**Rattus norvegicus Megakaryocyte-associated tyrosine-protein kinase (Matk)**

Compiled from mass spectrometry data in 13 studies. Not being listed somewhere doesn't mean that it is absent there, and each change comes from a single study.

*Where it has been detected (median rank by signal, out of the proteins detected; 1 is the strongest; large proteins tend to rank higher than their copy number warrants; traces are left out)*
- biotube graft	#960 of 1600 (1 study)
- frontal cortex	#2500 of 5800 (2 studies, 2000 to 3000)
- spinal cord	#2600 of 6000 (2 studies, 2200 to 3100)
- medial prefrontal cortex	#2400 of 4500 (1 study)
- PC12 cells	#2400 of 3900 (1 study)
- hippocampus	#3000 of 5600 (5 studies, 2800 to 4000)
- nucleus accumbens	#3600 of 5900 (2 studies, 2200 to 4900)

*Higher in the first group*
- 24 h after oleic acid vs before treatment — lung tissue of rats — 2.3x (n=3)

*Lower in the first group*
- cryoapplication spinal cord injury site vs intact (15 h) — spinal cord of adult Sprague-Dawley rats — 1.8x (n=2)